ndhH, NAD(P)H-quinone oxidoreductase subunit H, chloroplastic in Oryza sativa [P0C337]

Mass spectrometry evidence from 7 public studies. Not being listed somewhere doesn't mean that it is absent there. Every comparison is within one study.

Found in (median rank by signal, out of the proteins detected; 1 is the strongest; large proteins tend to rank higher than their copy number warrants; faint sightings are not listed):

- leaf; #980 of 6800 (4 studies, 210 to 3400)
- seedling; #1600 of 4200 (1 study)
- shoot; #2800 of 4300 (1 study)

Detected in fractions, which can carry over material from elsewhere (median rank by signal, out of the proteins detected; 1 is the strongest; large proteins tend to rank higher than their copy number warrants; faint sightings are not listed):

- chloroplasts, membranes; #100 of 440 (1 study)